## Metabolites identified in pooled tissues of the bush clover Lespedeza thunbergii subsp. formosa

Lespedeza thunbergii subsp. formosa is a flowering shrub in the legume family, grown as an ornamental. Several of its tissues were analysed by liquid chromatography with tandem mass spectrometry to build a library of reference fragment spectra. Compounds were named by matching these spectra against spectral libraries.

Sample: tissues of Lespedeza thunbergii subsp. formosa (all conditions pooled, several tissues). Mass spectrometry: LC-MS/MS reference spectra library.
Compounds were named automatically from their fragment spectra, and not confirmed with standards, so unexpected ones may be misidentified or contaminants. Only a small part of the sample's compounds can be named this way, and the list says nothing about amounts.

* 4-Oxododecanedioic acid
* 5'-Methylthioadenosine
* Choline
* Epigallocatechin
* FA 18:4;O
* Glutamic acid
* Isobavachromene
* Jasmonic acid
* Loliolide
* Mucic acid
* N-Acetyltryptophan
* N6-Succinyladenosine
* Pantothenic acid
* Phenylacetylaspartic acid
* Proline
* Sinapic acid
* Syringaldehyde
* Vicenin 2

Phenylpropanoid-derived compounds are among those named, including the flavan-3-ol epigallocatechin, the flavone di-C-glycoside vicenin 2, sinapic acid and syringaldehyde. The list also holds the defence hormone jasmonic acid and loliolide, a lactone that arises from carotenoid breakdown. Each compound was identified in a single run. Because the tissues were pooled, no compound can be assigned to a particular organ.